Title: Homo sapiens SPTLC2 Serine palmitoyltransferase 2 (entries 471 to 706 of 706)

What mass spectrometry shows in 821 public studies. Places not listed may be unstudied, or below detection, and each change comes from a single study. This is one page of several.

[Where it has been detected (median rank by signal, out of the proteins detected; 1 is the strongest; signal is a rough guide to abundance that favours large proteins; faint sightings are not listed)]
thoracic aorta [no. 4100 of 6800 (1 study)]
kidney cortex [no. 3900 of 6200 (1 study)]
skin tumor [no. 4000 of 6500 (1 study)]
PNT1A cells [no. 3700 of 5300 (1 study)]
white matter [no. 4200 of 6900 (1 study)]
T-ALL cells [no. 4300 of 7500 (1 study)]
exocrine pancreas parenchyma [no. 3900 of 5900 (1 study)]
pericytes (Homo sapiens with Severe acute respiratory syndrome coronavirus 2) [no. 4100 of 6500 (1 study)]
SK-N-BE(2) cells (Homo sapiens with Human alphaherpesvirus 3) [no. 3800 of 5600 (1 study)]
prefrontal cortex [no. 4700 of 8500 (1 study)]
melanoma [no. 4400 of 7400 (2 studies, 4200 to 4600)]
jejunal enterocytes [no. 4000 of 6200 (1 study)]
pericytes (Homo sapiens with Human immunodeficiency virus 1 with Severe acute respiratory syndrome coronavirus 2) [no. 4200 of 6500 (1 study)]
HMy2.C1R cells [no. 4600 of 7700 (1 study)]
A549-ACE2 cells (Homo sapiens with Severe acute respiratory syndrome-related coronavirus) [no. 3900 of 5700 (1 study)]
differentiated neural progenitor cells [no. 4000 of 5900 (1 study)]
tumor [no. 4200 of 6200 (1 study)]
synovial fibroblasts [no. 4100 of 6000 (1 study)]
cortical organoids [no. 4200 of 6100 (1 study)]
Hep3B2.1-7 cells [no. 4400 of 6600 (1 study)]
kidney tubulointerstitium [no. 4600 of 6800 (1 study)]

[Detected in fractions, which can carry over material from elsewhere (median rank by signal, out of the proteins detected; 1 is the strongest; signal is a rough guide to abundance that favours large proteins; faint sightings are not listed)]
HEK293T cells, REEP5-positive ER membrane vesicles [no. 130 of 3700 (1 study)]
HEK293T cells, SEC61b-positive ER membrane vesicles [no. 150 of 1700 (1 study)]
PNT2 cells, membranes [no. 270 of 3000 (1 study)]
SK-BR-3 cells, membranes [no. 250 of 2500 (1 study)]
RT4 cells, amyloid fraction [no. 240 of 1300 (1 study)]
PC-3 cells, membranes [no. 580 of 4600 (1 study)]
fibroblasts, organelles (Homo sapiens with Murine respirovirus) [no. 740 of 6700 (1 study)]
fibroblasts, organelles [no. 770 of 6700 (1 study)]
HEK293T cells, microsomes [no. 790 of 6400 (1 study)]
HCT116 cells, nucleus [no. 690 of 4700 (1 study)]
metastatic melanoma tissue, extracellular vesicles [no. 840 of 6000 (1 study)]
myoblasts, membranes [no. 590 of 3000 (1 study)]
Caco-2 cells, membranes [no. 580 of 2600 (1 study)]
NB-EBC1 cells, plasma membrane [no. 840 of 5000 (1 study)]
SHEP21N cells, membranes [no. 700 of 3200 (1 study)]
K562 cells, mitochondria [no. 720 of 3100 (1 study)]
lung adenocarcinoma cell lines, membranes [no. 620 of 2200 (1 study)]
fibroblasts, nucleus (Homo sapiens with Murine respirovirus) [no. 1100 of 6600 (1 study)]
fibroblasts, nucleus [no. 1100 of 6600 (1 study)]
umbilical vein endothelial cells, mitochondria [no. 790 of 2900 (1 study)]
HEK293 cells, mitochondria [no. 1300 of 7000 (2 studies, 760 to 1900)]
induced pluripotent stem cells, mitochondria-enriched membranes [no. 980 of 3300 (1 study)]
Kelly cells, plasma membrane [no. 990 of 3400 (1 study)]
iPSC-derived motor neurons, synaptosomes [no. 990 of 3300 (1 study)]
neuroblastoma xenograft, plasma membrane [no. 1100 of 4300 (1 study)]
U2OS cells, mitochondria-enriched membranes [no. 1100 of 3900 (1 study)]
glioblastoma cells, mitochondria-associated membranes [no. 1600 of 7500 (1 study)]
SH-SY5Y cells, plasma membrane [no. 1200 of 4600 (1 study)]
NLF cells, plasma membrane [no. 1200 of 4300 (1 study)]
IMR-90 cells, soluble fraction [no. 1600 of 7100 (1 study)]
IMR-5 cells, plasma membrane [no. 1300 of 4500 (1 study)]
NBL-S cells, plasma membrane [no. 1400 of 4800 (1 study)]
rhabdomyosarcoma cells, membranes [no. 1300 of 4500 (1 study)]
K562 cells, NP-40-soluble fraction [no. 1500 of 5400 (1 study)]

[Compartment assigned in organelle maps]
endoplasmic reticulum [U2OS cells, Flp-In 293 cells, MRC-5 cells, fibroblasts, HEK293 cells, THP-1 cells, iNeurons, CFBE41o- cells, A549 cells]

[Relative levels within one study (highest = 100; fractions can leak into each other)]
biliary tract cancer cell lines 100, upper aerodigestive tract cancer cell lines 68, pleura cancer cell lines 62, large intestine cancer cell lines 53, down to haematopoietic and lymphoid cancer cell lines 26
HBMEC/ciB cells crude membranes 100, HBMEC/ciB cells plasma membrane 68, hCMEC/D3 cells crude membranes 46, hCMEC/D3 cells plasma membrane 37
SK-BR-3 cells 100, HCC70 cells 83, LCC2 cells 81, MCF7 cells 78, down to HCC1569 cells 43
T47D cells 100, CAL-51 cells 89, HCC1419 cells 77, MDA-MB-157 cells 72, down to BT-20 cells 47
MDA-MB-453 cells 100, HCC2157 cells 80, SUM185PE cells 75, MDA-MB-231 cells 74, down to HCC1937 cells 47
liver sinusoidal endothelial cells 100, Kupffer cells 75, hepatic stellate cells 66, hepatocytes 5
foreskin fibroblasts 100, induced pluripotent stem cells 63, embryoid bodies 35
foreskin fibroblasts 100, embryonic stem cells 75, embryoid bodies 57
SEM cells cell surface 100, TOM-1 cells cell surface 94, EBV B lymphoblastoid cells cell surface 93, KOPN-8 cells cell surface 59, down to SUP-B15 cells cell surface 25
KG-1a cells 100, KG-1 cells 83, HEL92.1.7 cells 77, MV4-11 cells 74, down to SKM-1 cells 13
SK-MEL-1 cells 100, SH-4 cells 90, RPMI-7951 cells 62, SK-MEL-3 cells 31, down to G-361 cells 28
SEM cells 100, TALL-104 cells 89, KOPN-8 cells 81, 380 cells 74, down to SUP-B15 cells 35
TT cells 100, SU.86.86 cells 100, KYSE-270 cells 83, COR-L24 cells 33
HCT116 cells 100, RPE1 cells 69, HEK293T cells 61, U2OS cells 54
HLF cells 100, HLE cells 90, SNU-182 cells 78, PH5CH hepatocytes 72, down to Huh7 cells 8
A431 cells 100, NCI-H1975 cells 81, MCF7 cells 80, SK-MEL-147 cells 67, down to Jurkat cells 27
SW1990 cells 100, HPAC cells 95, AsPC-1 cells 86, Panc 10.05 cells 70, down to PANC-1 cells 19
HLF cells 100, HLE cells 91, SNU-182 cells 78, PH5CM-LTb1 cells 77, down to Huh7 cells 8
astrocytes 100, GIN28 cells 37, GIN31 cells 34, GIN8 cells 33
astrocytes membranes 100, GIN31 cells membranes 60, GIN28 cells membranes 45, GIN8 cells membranes 41
IGROV1 cells 100, NIH:OVCAR-3 cells 88, SK-OV-3 cells 78, JHOC-5 cells 54, down to A2780 cells 33
MOLM-16 cells 100, NOMO-1 cells 53, K562 cells 40
fractions of HEK293T cells: REEP5-positive ER membrane vesicles 100, microsomes 13, whole 7
fractions of HEK293T cells: SEC61b-positive ER membrane vesicles 100, microsomes 15, whole 7
fractions of MDA-MB-231 cells: motile vesicles 100, large extracellular vesicles 85, blebbisomes 60, small extracellular vesicles 9

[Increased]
IFN-beta deltaS13 10x vs mock — human A549 lung epithelial cells carrying an ISG15-promoter Renilla reporter (AIR cells) — 1.5× (n=3)
EBV infection (2 days) vs uninfected — primary B cells isolated from human peripheral blood and cultured — 1.5× (n=3)
EBV infection (4 days) vs uninfected — primary B cells isolated from human peripheral blood and cultured — 2.3× (n=3)
EBV infection (7 days) vs uninfected — primary B cells isolated from human peripheral blood and cultured — 2.1× (n=3)
EBV infection (14 days) vs uninfected — primary B cells isolated from human peripheral blood and cultured — 1.8× (n=3)
EBV infection (28 days) vs uninfected — primary B cells isolated from human peripheral blood and cultured — 1.8× (n=3)
chronic granulomatous disease vs healthy — purified blood neutrophil granulocytes from humans — 1.5× (n=5)
triple-negative breast tumor vs matched adjacent non-tumor tissue — surgically resected breast tissue from patients with triple-negative breast cancer — 1.6× (n=9)
development group (neonates and infants) vs children and adults — brain microvessels isolated from post-mortem human cortex — 5.3× (n=10)
colon tumour vs non-tumour mucosa — extracellular vesicles isolated from the interstitium of human colon tissue — 1.9× (n=10)
STM METTL3 inhibitor vs DMSO — cultured human cells — 1.3× (n=4)
neoplastic parenchyma vs histologically healthy acinar parenchyma — microdissected parenchymal regions of pancreas from pancreatic ductal adenocarcinoma patients — 1.7× (n=9)
TGFB1 (10 ng/mL, 48 h) vs untreated — human HCCLM3 hepatocellular carcinoma cells — 1.7× (n=3)
E326K GCase overexpression vs empty vector — human Flp-In T-REx HEK293 cells inducibly expressing V5-FLAG-tagged GCase or empty vector — 1.4× (n=2)
MVO26630 (AEP inhibitor, 24 h) vs untreated — human HEK293 cells — 1.9× (n=3)
chronic heat stress 39 °C for 4 days vs 37 °C, wild type — human HEK293T cells — 1.8× (n=3)
simvastatin (25 µM, 48 h) vs vehicle control — human HepG2 cells — 3.1× (n=3, technical repeats)
lesional psoriasis skin vs healthy control skin — laser-microdissected inner epidermis (excluding stratum corneum) of human skin biopsies — 1.8× (n=8)
day 5 vs day 3 of doxycycline-induced NGN3 differentiation — human NGN3-inducible iPSC-derived neurons (NGN3m line) differentiated in culture — 2× (n=3)
day 11 of differentiation vs day 0 iPSCs — human Ff-I01 iPSCs differentiated into hepatocyte-like cells in 2D culture — 1.6× (n=3)
day 13 of differentiation vs day 0 iPSCs — human Ff-I01 iPSCs differentiated into hepatocyte-like cells in 2D culture — 1.8× (n=3)
day 17 of differentiation vs day 0 iPSCs — human Ff-I01 iPSCs differentiated into hepatocyte-like cells in 2D culture — 2.3× (n=2)
day 21 of differentiation vs day 0 iPSCs — human Ff-I01 iPSCs differentiated into hepatocyte-like cells in 2D culture — 1.7× (n=3)
CDS2 knockout vs control sgRNA — human K562 leukemia cells — 1.5× (n=4)
PC3 prostate cancer cells vs benign RWPE-1 cells, both in MEM — human PC3 prostate cancer cells vs human RWPE-1 benign prostate epithelial cells — 2× (n=3)
48 h after enzymatic dissociation vs undissociated monolayer — human induced pluripotent stem cell-derived retinal pigment epithelium monolayers — 1.4× (n=3)
palbociclib alone (enlarged) vs palbociclib plus Torin1 for 6 days — human RPE1 cells arrested in G1 with palbociclib — 1.4× (n=3)
10 µM TBBPA vs DMSO (8 days) — in vitro differentiated human SGBS adipocytes — 1.9× (n=4)
retinoic acid in 10% FBS for 6 days vs undifferentiated — human SH-SY5Y neuroblastoma cells — 2.3× (n=3)
retinoic acid then retinoic acid plus TPA in 10% FBS for 6 days vs undifferentiated — human SH-SY5Y neuroblastoma cells — 2.2× (n=3)
retinoic acid in 3% FBS for 6 days vs undifferentiated — human SH-SY5Y neuroblastoma cells — 1.9× (n=3)
retinoic acid then retinoic acid plus TPA in 3% FBS for 6 days vs undifferentiated — human SH-SY5Y neuroblastoma cells — 1.5× (n=3)
40 nM bis-HTE-dd-cGAMP for 18 h vs untreated — human THP-1 monocytic cells — 2.3× (n=4)

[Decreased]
NS1 G184R vs NS1 G184 virus (dsRNA-binding mutant, F103/M106 background) — human A549 cells — 1.5× (n=6)
SARS-CoV-2 infection vs mock — primary human brain astrocytes cultured from healthy cortical tissue — 1.4× (n=3)
HIV-1 and SARS-CoV-2 co-infection vs mock — primary human brain astrocytes cultured from healthy cortical tissue — 1.5× (n=3)
prototypic OROV BeAn infection vs mock — brain organoids derived from human induced pluripotent stem cells — 2.2× (n=3)
BT-549 triple-negative breast cancer cells vs non-tumorigenic MCF-10A cells — human BT-549 breast cancer cells vs human MCF-10A breast epithelial cells — 4.1× (n=9)
day 25 vs day 0 of differentiation — human cerebral organoids derived from stem cells — 1.5× (n=4)
day 43 vs day 0 of differentiation — human cerebral organoids derived from stem cells — 1.6× (n=4)
day 70 vs day 0 of differentiation — human cerebral organoids derived from stem cells — 1.6× (n=4)
day 120 vs day 0 of differentiation — human cerebral organoids derived from stem cells — 2.1× (n=4)
cortical organoids (IDMA medium) vs undifferentiated iPSCs — 10-week cortical organoids differentiated from human induced pluripotent stem cells vs human induced pluripotent stem cells (UCLiOO017-A-1 line) — 5.9× (n=3)
cortical organoids (BrainPhys medium) vs undifferentiated iPSCs — 10-week cortical organoids differentiated from human induced pluripotent stem cells vs human induced pluripotent stem cells (UCLiOO017-A-1 line) — 7.1× (n=3)
FBL knockdown vs scrambled control, 48 h — cultured human cells — 1.4× (n=3)
FBL knockdown vs scrambled control, 96 h — cultured human cells — 1.6× (n=3)
conversion into adipocyte-like cells vs non-converted fibroblasts — normal human dermal fibroblasts cultured in vitro — 6.9× (n=6)
30 days of differentiation vs undifferentiated stem cells — human neocortex-derived neuroepithelial stem cell cultures — 2.5× (n=3)
60 days of differentiation vs undifferentiated stem cells — human neocortex-derived neuroepithelial stem cell cultures — 1.8× (n=3)
90 days of differentiation vs undifferentiated stem cells — human neocortex-derived neuroepithelial stem cell cultures — 2.8× (n=3)
120 days of differentiation vs undifferentiated stem cells — human neocortex-derived neuroepithelial stem cell cultures — 3.4× (n=2)
embryoid bodies vs iPSCs — embryoid bodies differentiated from human hi12 iPSCs vs human hi12 induced pluripotent stem cells — 1.7× (n=3)
embryoid body differentiation vs undifferentiated stem cells — embryoid bodies differentiated from human H9 embryonic stem cells vs human H9 embryonic stem cells — 1.3× (n=3)
orthochromatic stage vs polychromatophilic stage — FACS-sorted erythroid cells from in vitro differentiation of human CD34+ hematopoietic stem and progenitor cells — 1.7× (n=4)
gefitinib-resistant HCC827/GR vs parental HCC827 — human HCC827 lung adenocarcinoma cells — 1.6× (n=3)
hypoxia (1% O2, 1 week) vs normoxia (21% O2) — human HEK293 wild-type cells — 1.5× (n=3)
AIFM1 knockout vs wild type — AIFM1 complex size-exclusion fractions (100-200 kDa) of lysates from human HEK293T cells — quantified only in Wild type (n=4)
25 µM mitragynine (24 h) vs DMSO vehicle — human HT-29 colorectal adenocarcinoma cells — 1.7× (n=5)
50 µM mitragynine (24 h) vs DMSO vehicle — human HT-29 colorectal adenocarcinoma cells — 1.6× (n=5)
Inflachromene (5 days) vs untreated — proliferative early-passage human IMR90 lung fibroblasts — 1.9× (n=3)
serum starvation (0.01% FBS, 1 day) vs complete medium — proliferative early-passage human IMR90 lung fibroblasts — 1.6× (n=3)
day 2 vs day 0 of neuronal differentiation — H9 human embryonic stem cells differentiating into induced neurons by NGN2 induction — 1.6× (n=2)
day 4 vs day 0 of neuronal differentiation — H9 human embryonic stem cells differentiating into induced neurons by NGN2 induction — 2.3× (n=2)
day 6 vs day 0 of neuronal differentiation — H9 human embryonic stem cells differentiating into induced neurons by NGN2 induction — 2.2× (n=2)
day 8 vs day 0 of neuronal differentiation — H9 human embryonic stem cells differentiating into induced neurons by NGN2 induction — 1.7× (n=2); this study has 2 more such comparisons
9 days of differentiation vs undifferentiated iPSCs — human iPSC-derived NGN2-induced glial-free excitatory neurons (igNeurons) differentiated from iPSCs — 1.9× (n=3)
day 7 of neuronal induction vs undifferentiated iPSCs — human iPSC-derived cells carrying doxycycline-inducible NGN2, cultured feeder-free — 2.6× (n=3)
day 14 of neuronal induction vs undifferentiated iPSCs — human iPSC-derived cells carrying doxycycline-inducible NGN2, cultured feeder-free — 2× (n=3)
day 60 vs day 5 of maturation, wild type — human iPSC-derived cardiomyocytes — 6.8× (n=3)
day 3 of neuronal differentiation vs undifferentiated iPSCs — human KOLF2.1J iPSCs differentiated into neurons in culture — 2× (n=5)
day 7 of neuronal differentiation vs undifferentiated iPSCs — human KOLF2.1J iPSCs differentiated into neurons in culture — 2.1× (n=5)
day 10 of neuronal differentiation vs undifferentiated iPSCs — human KOLF2.1J iPSCs differentiated into neurons in culture — 2.3× (n=5)
day 14 of neuronal differentiation vs undifferentiated iPSCs — human KOLF2.1J iPSCs differentiated into neurons in culture — 2.2× (n=5); this study has 2 more such comparisons
day 3 vs day 0 of doxycycline-induced NGN3 differentiation — human NGN3-inducible iPSC-derived neurons (NGN3m line) differentiated in culture — 1.8× (n=3)
apical-out suspension culture vs Matrigel culture, both in differentiation medium for 6 days — human jejunal enteroids derived from adult stem cells — 5× (n=4)
erdafitinib-resistant vs parental — human JMSU1 bladder cancer cells — 2.1× (n=3)
day 34 vs day 22 of differentiation — kidney organoids differentiated from human induced pluripotent stem cells — 2.2× (n=3)
differentiation day 1 (24 h) vs proliferating myoblasts (day -1) — immortalized human KM155C25 skeletal muscle satellite cells — 1.8× (n=3)
differentiation day 2 (48 h) vs proliferating myoblasts (day -1) — immortalized human KM155C25 skeletal muscle satellite cells — 1.8× (n=3)
differentiation day 3 (72 h) vs proliferating myoblasts (day -1) — immortalized human KM155C25 skeletal muscle satellite cells — 1.5× (n=3)
differentiation day 4 (96 h) vs proliferating myoblasts (day -1) — immortalized human KM155C25 skeletal muscle satellite cells — 1.4× (n=3)
M2 macrophages vs monocytes — monocyte-derived myeloid cells from healthy human blood donors vs monocytes from healthy human blood donors — 2.9× (n=3)
radioresistant vs parental (radiosensitive) — human MDA-MB-231 triple-negative breast cancer cells — 3.4× (n=3)
TA shRNA knockdown vs wild type (10 days) — human MKL-1 Merkel cell carcinoma cells — 1.8× (n=3)
dexamethasone vs solvent control — human MM1.S multiple myeloma cells — 1.8× (n=4)
long-term zinc treatment vs untreated — human PC-3 prostate cancer cells — 2.3× (n=3)
STAU1 knockdown vs control — human RD embryonal rhabdomyosarcoma cells — 1.9× (n=3)
day 8 vs day 0 of neuronal induction, 2D culture — human ReNcell neural stem cells differentiated into neurons — 1.9× (n=2)
retinoic acid (7 days) vs vehicle — human SH-SY5Y neuroblastoma cells — quantified only in vehicle 7 d (n=3)
differentiation for 10 days vs undifferentiated, wild type — human SH-SY5Y neuroblastoma cells — 1.5× (n=3)
SW620 vs SW480 cells — human SW620 colorectal adenocarcinoma cells vs human SW480 colorectal adenocarcinoma cells — 1.4× (n=3)
temozolomide for 6 days vs untreated — human U251 glioblastoma cells under continuous temozolomide treatment — 1.8× (n=5)
H2O2 (60 min) vs untreated — chromatin fraction of human U2OS cells — 2× (n=4)
reconditioning with whole blood vs decellularized — tissue-engineered human veins — 1.4× (n=15)
TA shRNA knockdown vs wild type (10 days) — human WaGa Merkel cell carcinoma cells — 1.9× (n=3)

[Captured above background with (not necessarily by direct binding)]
calnexin-HA pull-down vs untagged-cell pull-down, mock-infected — anti-HA pull-downs of ER-enriched post-mitochondrial fractions from human A549 cells — 3.6× (n=6)
GFP-RPB1 pull-down vs blocked beads, UV-irradiated wild-type cells — GFP-Trap pull-downs from human cells expressing GFP-RPB1 — quantified only in WT UV (n=4)
wild-type envelope pull-down vs control pull-down — anti-FLAG pull-downs from human HaCaT keratinocytes expressing FLAG-tagged dengue virus envelope protein — 3.4× (n=3)
anti-Protrudin immunoprecipitation vs no-antibody control — immunoprecipitates from DSP-crosslinked human HCT116 cells — quantified only in Protrudin IP (n=3)
wild-type Sec61b pull-down vs control pull-down — Sec61b pull-downs from human HEK293 cells — quantified only in Sec61b WT (n=2)
wild-type Sec61b pull-down with ER stress-inducing drug vs control pull-down — Sec61b pull-downs from human HEK293 cells — quantified only in Sec61b WT + drug (n=2)
wild-type GCase pull-down vs empty vector control — anti-FLAG pull-downs from human Flp-In T-REx HEK293 cells inducibly expressing V5-FLAG-tagged GCase or empty vector — 10× (n=2)
E326K GCase pull-down vs empty vector control — anti-FLAG pull-downs from human Flp-In T-REx HEK293 cells inducibly expressing V5-FLAG-tagged GCase or empty vector — 16× (n=2)
L444P GCase pull-down vs empty vector control — anti-FLAG pull-downs from human Flp-In T-REx HEK293 cells inducibly expressing V5-FLAG-tagged GCase or empty vector — 11× (n=2)
10 µM P4:30 probe vs DMSO without probe — streptavidin pull-downs of probe-labeled proteins from HEK293 cell lysate — quantified only in P4:30 probe (n=4, technical repeats)
Flag-CDR1 pull-down vs parental cell pull-down — anti-FLAG pull-downs from human HEK293T cells expressing Flag-CDR1 vs anti-FLAG pull-downs from parental human HEK293T cells — quantified only in CDR1 bait (n=3)
BirA*-LSD1 pull-down vs BirA*-NLS — streptavidin pull-downs from human HEK293T cells transiently expressing BirA* fusion proteins — quantified only in LSD1 bait (n=3)
HDAC1-BirA* pull-down vs BirA*-NLS — streptavidin pull-downs from human HEK293T cells transiently expressing BirA* fusion proteins — quantified only in HDAC1 bait (n=3)
APEX2-SEC12 vs APEX2 alone, in parental cells — human 293T cells expressing APEX2 alone or APEX2-tagged ER exit site components — quantified only in PAR SEC12 (n=4)
APEX2-SEC12 vs APEX2 alone, in TECPR2 mutant cells — human 293T cells expressing APEX2 alone or APEX2-tagged ER exit site components — quantified only in MUT SEC12 (n=4)
APEX2-SEC31A vs APEX2 alone, in TECPR2 mutant cells — human 293T cells expressing APEX2 alone or APEX2-tagged ER exit site components — quantified only in MUT SEC31A (n=4)
ARL6IP1 homodimer (V1-ARL6IP1/V2-ARL6IP1) pull-down vs Venus control — GFP-Trap pull-downs from human HEK293T cells transiently expressing split-Venus constructs — 2× (n=3)
ARL6IP1-FAM134B heterodimer (V1-ARL6IP1/V2-FAM134B) pull-down vs Venus control — GFP-Trap pull-downs from human HEK293T cells transiently expressing split-Venus constructs — 2.7× (n=3)
FAM134C homodimer pull-down vs Venus fragments alone — anti-GFP pull-downs from human HEK293T cells transiently expressing split-Venus fragments — quantified only in FAM134C homodimer (n=3)
FAM134B BiCAP pull-down vs control vector pull-down — anti-GFP BiCAP pull-downs from human HEK293T cells co-expressing V1 and V2 constructs — 9.6× (n=3)
FAM134B BiCAP pull-down vs control vector pull-down, both with Torin 1 — anti-GFP BiCAP pull-downs from human HEK293T cells co-expressing V1 and V2 constructs — 15× (n=3)
SFB-FAM134B pull-down vs SFB-empty pull-down, both with non-targeting siRNA — pull-downs of SFB-tagged proteins from human HEK293T cells — quantified only in FAM134B NT (n=3)
PLD3-FLAG pull-down vs untagged PLD3 control — anti-FLAG pull-downs from human HEK293T cells co-expressing PLD3 and FICD — 12× (n=3)
FICD-FLAG pull-down vs untagged FICD control — anti-FLAG pull-downs from human HEK293T cells co-expressing FICD and PLD3 — 7.7× (n=3)
POU5F1B-HA pull-down vs GFP control — anti-HA pull-downs from human HT29 colorectal cancer cells with doxycycline-induced transgene — 2.2× (n=3)
GFP-PRICKLE1 pull-down vs GFP alone — anti-GFP pull-downs from human MDA-MB-231 breast cancer cells stably expressing GFP or GFP-PRICKLE1 — quantified only in GFP-PRICKLE1 (n=2)
APEX2-CCNF biotinylation with biotin-phenol vs without biotin-phenol — streptavidin pull-downs from human SH-SY5Y cells stably expressing myc-APEX2-CCNF — quantified only in with biotin-phenol (n=3)
HA-FLAG-CCNF pull-down vs HA-FLAG-TBC1D7 pull-down — anti-HA pull-downs from human SH-SY5Y cells stably expressing HA-FLAG-tagged proteins — quantified only in CCNF bait (n=3)
probe 2 vs Navtemadlin alone without probe — streptavidin-enriched proteins from human SJSA-1 cells photo-crosslinked with clickable probes — quantified only in Probe 2 (n=4)
PP-2 probe (5 µM) vs null probe (20 µM) — biotin-azide Neutravidin pull-downs of photo-crosslinked probe-labelled proteins from human SJSA-1 cells — quantified only in PP-2 probe (n=4)
probe PP-2 vs parent compound without probe — biotin-neutravidin enrichments of photo-crosslinked, clicked proteins from human SJSA-1 osteosarcoma cells — quantified only in probe (n=4)

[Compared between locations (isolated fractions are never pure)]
milk fat globule membrane fraction vs intact milk fat globules — washed milk fat globules from human breast milk — 3.9× higher (n=12)
membrane/organelle fraction vs cytosol, resting cells — Homo sapiens CD4+ T cells — 4.1× higher (n=3)
isolated cerebral vessels vs bulk cortical tissue — cortical brain tissue of healthy adult humans — 2.9× higher (n=4)
fibroblasts vs iPSCs — Homo sapiens — 1.6× higher (n=3)
foreskin fibroblasts vs H9 embryonic stem cells — Homo sapiens — 1.3× higher (n=3)
foreskin fibroblasts vs HS980 embryonic stem cells — Homo sapiens — 1.5× higher (n=3)
nuclear vs cytoplasmic fraction, mock-infected — Homo sapiens foreskin fibroblasts — 4.7× lower (n=3)
plasma membrane vs crude membrane in HBMEC/ciB cells — Homo sapiens HBMEC/ciB cells — 1.5× lower (n=3)
HBMEC/ciB vs hCMEC/D3 plasma membrane — Homo sapiens plasma membrane — 1.8× higher (n=3)
immortalized HCMEC/D3 cells vs primary HBMVEC — Homo sapiens — 2× lower (n=3)
HCT116 vs HCT15 cells, both with BSA vehicle — Homo sapiens — 1.6× higher (n=6)
nuclear fraction vs cytoplasmic fraction — Homo sapiens HEK293F cells — 4.6× lower (n=4)
microsomes vs cell lysate — human HEK293T cells expressing cleavable epitope-tagged REEP5 — 2× higher (n=3)
microsomes vs cell lysate — human HEK293T cells expressing cleavable epitope-tagged SEC61b — 2.1× higher (n=3)
hepatic stellate cells vs hepatocytes — Homo sapiens — 10× higher (n=3)
HepG2 cells vs PH5CH hepatocytes — Homo sapiens — 1.9× lower (n=3)
HT-29 cells vs iPSCs — Homo sapiens — 1.4× higher (n=3)
hiPS cells vs HEK293 cells, both carrying inducible KRAB-dCas9 — Homo sapiens — 2× higher (n=3)
KURAMOCHI vs OVSAHO cells — Homo sapiens — 1.6× lower (n=6)
KURAMOCHI vs NIHOVCAR3 cells — Homo sapiens — 2.7× lower (n=6)
liver sinusoidal endothelial cells vs hepatocytes — Homo sapiens — 16× higher (n=3)
MCF-7 vs HEK293 cells — Homo sapiens — 1.9× higher (n=3)
MoVes vs small EVs — extracellular vesicles from human MDA-MB-231 breast cancer cells — 11× higher (n=3)
RKO cells vs iPSCs — Homo sapiens — 1.4× higher (n=3)
RS4;11 B-ALL cells vs EBV B lymphoblastoid cells — Homo sapiens cell surface — 2.3× lower (n=3)
SCC-25 cells vs HSC-6 cells — Homo sapiens — 1.6× higher (n=3)
fibroblast-like synoviocytes vs mesenchymal stromal cells — Homo sapiens — 2.1× lower (n=5)
whole adipose tissue vs stromal vascular fraction — Homo sapiens — 2× lower (n=7)

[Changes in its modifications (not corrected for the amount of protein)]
K391 GlyGly(K) remnant of ubiquitin and ISG15 conjugation (O15270): ISG15 knockdown vs control — lipid droplets isolated from oleic acid-treated, Mycobacterium tuberculosis-infected human THP-1 macrophages — quantified only in Control (n=3)